ZMO0818 – 6-carboxy-5,6,7,8-tetrahydropterin synthase in Zymomonas mobilis

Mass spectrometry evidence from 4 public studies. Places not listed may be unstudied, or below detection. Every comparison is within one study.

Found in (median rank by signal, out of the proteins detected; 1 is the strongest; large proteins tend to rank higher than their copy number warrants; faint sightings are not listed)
cultured cells	no. 760 of 1500 (4 studies, 630 to 1000)

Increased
Zymomonas mobilis ZM4 cultures grown anaerobically | 0.6 M ethanol vs untreated minimal medium | 1.6× (n=3)
Zymomonas mobilis ZM4 cultures grown anaerobically | 0.8 M ethanol vs untreated minimal medium | 1.6× (n=3)
Zymomonas mobilis ZM4 cultures grown anaerobically | 0.15 M isobutanol vs untreated minimal medium | 1.6× (n=4)